Title: Caenorhabditis elegans ymel-1 ATP-dependent zinc metalloprotease YME1 homolog

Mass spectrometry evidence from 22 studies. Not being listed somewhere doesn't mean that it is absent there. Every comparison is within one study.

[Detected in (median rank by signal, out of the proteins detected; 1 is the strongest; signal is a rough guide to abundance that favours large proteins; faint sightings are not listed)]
- young adult; rank 1100 of 5200 (2 studies, 650 to 1600)
- whole animal; rank 1500 of 5000 (3 studies, 1300 to 2600)
- larva; rank 1500 of 3300 (1 study)
- L4 larva; rank 2300 of 6000 (1 study)
- whole organism; rank 2200 of 4500 (5 studies, 1800 to 2600)
- gonad; rank 1700 of 2500 (1 study)
- whole body; rank 2700 of 5200 (6 studies, 2400 to 3800)

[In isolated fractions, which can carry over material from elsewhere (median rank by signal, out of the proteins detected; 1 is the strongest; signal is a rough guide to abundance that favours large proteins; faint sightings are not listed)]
- whole animal, polysomes; rank 570 of 2900 (1 study)

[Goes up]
- whole daf-2(e1370) mutant Caenorhabditis elegans larvae; L3 larvae (exiting dauer) vs dauer larvae: 6.8× (n=3)

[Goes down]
- insoluble protein aggregates from Caenorhabditis elegans; day 6 vs day 0, wild type: 3× (n=3)
- whole adult C. elegans worms; day 5 vs day 1 of adulthood, wild type: 2.3× (n=4)
- whole adult C. elegans worms; daf-2(e1370) vs wild type, both at day 15 of adulthood: 3.8× (n=4)

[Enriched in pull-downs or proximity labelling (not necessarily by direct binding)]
- streptavidin pull-downs from L4-stage Caenorhabditis elegans worms grown on OP50 with biotin at 25 C; MSTR-1::TurboID pull-down vs wild-type N2 (no TurboID): quantified only in MSTR-1 TurboID (n=3)
- streptavidin pull-downs of biotinylated proteins from whole Caenorhabditis elegans animals; DAF-16::TurboID pull-down vs control line pull-down, wild-type background: 100× (n=3)
- streptavidin pull-downs of biotinylated proteins from whole Caenorhabditis elegans animals; DAF-16::TurboID pull-down in daf-2(e1370) vs control line pull-down: 63× (n=3)
- TurboID proximity-labelling pull-downs from adult Caenorhabditis elegans; TurboID::PRG-1 pull-down vs TurboID::PIE-1 3'UTR control: 8.6× (n=3)

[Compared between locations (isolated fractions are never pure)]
- Caenorhabditis elegans; gonad vs intestine, tissue pooled from five worms: 2.6× higher (n=4)